**Lipid species in heads of 15-day-old wild-type (w1118) Drosophila melanogaster**

Heads from 15-day-old w1118 flies, the white-eyed laboratory strain commonly used as a wild-type control, were pooled and homogenized, and their lipids were extracted with chloroform and methanol. The extracts were measured by shotgun lipidomics, with lipid class-specific internal standards allowing molar quantification. These flies serve as the wild-type reference in a study of a Parkinson's disease-linked mutation in the fly homologue of Auxilin (DNAJC6).

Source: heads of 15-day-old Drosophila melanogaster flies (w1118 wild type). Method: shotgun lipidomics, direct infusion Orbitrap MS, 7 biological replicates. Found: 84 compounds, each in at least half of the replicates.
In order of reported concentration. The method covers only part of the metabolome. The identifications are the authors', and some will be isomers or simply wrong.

| rank | compound |
| --- | --- |
| 1 | PE 36:2 |
| 2 | PE 34:2 |
| 3 | PE 36:3 |
| 4 | PE 36:4 |
| 5 | PC 34:2 |
| 6 | PE 34:1 |
| 7 | PC 36:3 |
| 8 | PE 34:3 |
| 9 | PE 32:1 |
| 10 | PC 34:1 |
| 11 | PC 36:4 |
| 12 | PC 34:3 |
| 13 | PC 32:1 |
| 14 | PC 36:2 |
| 15 | PC 32:2 |
| 16 | PE 36:1 |
| 17 | DG 30:1 |
| 18 | PE 32:2 |
| 19 | PI 36:3 |
| 20 | PE 36:5 |
| 21 | PS 36:2 |
| 22 | PS 36:4 |
| 23 | PS 36:3 |
| 24 | PI 36:4 |
| 25 | DG 32:1 |
| 26 | PS 38:3 |
| 27 | PS 36:5 |
| 28 | DG 32:2 |
| 29 | PC 32:0 |
| 30 | PI 34:2 |
| 31 | DG 34:2 |
| 32 | PC 34:0 |
| 33 | PC 36:1 |
| 34 | PI 36:2 |
| 35 | PE 30:1 |
| 36 | PC 36:5 |
| 37 | DG 30:2 |
| 38 | PG 34:2 |
| 39 | DG 34:1 |
| 40 | PE 35:2 |
| 41 | PS 36:6 |
| 42 | PI 34:3 |
| 43 | PC 34:4 |
| 44 | PI 34:1 |
| 45 | PI 36:5 |
| 46 | PS 36:1 |
| 47 | PS 34:2 |
| 48 | DG 34:3 |
| 49 | PE 35:1 |
| 50 | PE 38:2 |
| 51 | PS 34:3 |
| 52 | DG 31:1 |
| 53 | PE 38:1 |
| 54 | DG 36:3 |
| 55 | PE 33:1 |
| 56 | DG 36:2 |
| 57 | PS 34:1 |
| 58 | PI 32:1 |
| 59 | PE 36:6 |
| 60 | PG 32:2 |
| 61 | PG 34:3 |
| 62 | PE 35:3 |
| 63 | PG 36:3 |
| 64 | DG 36:4 |
| 65 | DG 33:1 |
| 66 | DG 36:1 |
| 67 | PS 38:2 |
| 68 | PE 33:2 |
| 69 | PG 36:2 |
| 70 | PG 36:4 |
| 71 | DG 32:3 |
| 72 | PE 32:0 |
| 73 | PE 38:3 |
| 74 | PG 32:1 |
| 75 | PG 34:1 |
| 76 | PE 31:1 |
| 77 | PI 35:3 |
| 78 | DG 30:0 |
| 79 | PI 35:2 |
| 80 | DG 34:0 |
| 81 | PS 34:0 |
| 82 | PS 35:2 |
| 83 | PA 36:3 |
| 84 | PA 36:4 |

Phosphatidylethanolamine species lead the list, ahead of phosphatidylcholine, which is typical of insect membranes. Most species have 32 to 36 acyl carbons with one to four double bonds, consistent with the C16 and C18 fatty acids that predominate in flies; the more unsaturated chains are largely diet-derived because flies make little polyunsaturated fat themselves. Smaller amounts of phosphatidylserine, phosphatidylinositol, diacylglycerol, phosphatidylglycerol and phosphatidic acid are also present.